lpxL Lipid A biosynthesis lauroyltransferase, Escherichia coli

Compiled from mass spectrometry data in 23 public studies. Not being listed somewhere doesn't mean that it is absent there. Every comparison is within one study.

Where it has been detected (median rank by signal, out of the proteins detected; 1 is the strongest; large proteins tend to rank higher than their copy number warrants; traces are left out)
* cultured cells (Escherichia coli with Escherichia virus T7) | #1100 of 2700 (1 study)
* cultured cells | #1100 of 2100 (14 studies, middle half 1000 to 1300)
* cultured cells (Escherichia coli with Piromyces finnis) | #1100 of 1600 (1 study)
* biofilm | #1600 of 2500 (1 study)

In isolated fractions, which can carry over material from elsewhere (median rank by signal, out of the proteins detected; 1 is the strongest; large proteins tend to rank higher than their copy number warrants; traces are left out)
* cultured cells, membrane vesicles, gradient fraction 4 | #290 of 2000 (1 study)
* cultured cells, membrane vesicles, gradient fraction 5 | #390 of 2000 (1 study)
* cultured cells, membrane vesicles, gradient fraction 3 | #360 of 1600 (1 study)
* cultured cells, membrane vesicles, gradient fraction 6 | #510 of 2000 (1 study)
* cultured cells, membranes | #590 of 2000 (1 study)

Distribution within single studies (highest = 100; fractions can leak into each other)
* fractions of cultured cells: membrane vesicles, gradient fraction 4 100, membrane vesicles, gradient fraction 3 75, membrane vesicles, gradient fraction 5 73, membrane vesicles, gradient fraction 2 54, down to membrane vesicles 24
* fractions of cultured cells: Tris/Triton X-100-soluble fraction 100, Tris/SDS-soluble fraction 62

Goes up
* human serum vs RPMI medium, 2 h [Escherichia coli clinical strain MS14384 cells]: 2.2-fold (n=6)
* nitroxoline-resistant mutant M1 vs wild type [Escherichia coli ATCC 25922 grown to early stationary phase in Mueller-Hinton broth]: 1.8-fold (n=4)
* nitroxoline-resistant mutant M7 vs wild type [Escherichia coli ATCC 25922 grown to early stationary phase in Mueller-Hinton broth]: 2.2-fold (n=4)
* tolC ybjP double deletion vs wild type, exponential phase [Escherichia coli BW25113 cells grown in Mueller Hinton broth, exponential phase]: 2.2-fold (n=3)
* tolC ybjP double deletion vs wild type, stationary phase [Escherichia coli BW25113 cells grown in Mueller Hinton broth, stationary phase]: 1.5-fold (n=3)
* EPEC-2 infection (2 h) vs uninfected [human SNU-C5 colorectal cancer cells]: 4.7-fold (n=2)
* EPEC-1 TirAA infection (2 h) vs uninfected [human SNU-C5 colorectal cancer cells]: 5.8-fold (n=2)

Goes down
* 90 min outgrowth vs stationary phase (0 min) [Escherichia coli K-12 cells growing in LB]: 4.1-fold (n=2)

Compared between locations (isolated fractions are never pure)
* Tris/Triton X-100-soluble fraction vs Tris-soluble fraction [Escherichia coli K-12 MG1655 cells grown in LB to early stationary phase]: quantified only in Triton-soluble (n=3)
* Tris/SDS-soluble fraction vs Tris-soluble fraction [Escherichia coli K-12 MG1655 cells grown in LB to early stationary phase]: quantified only in SDS-soluble (n=3)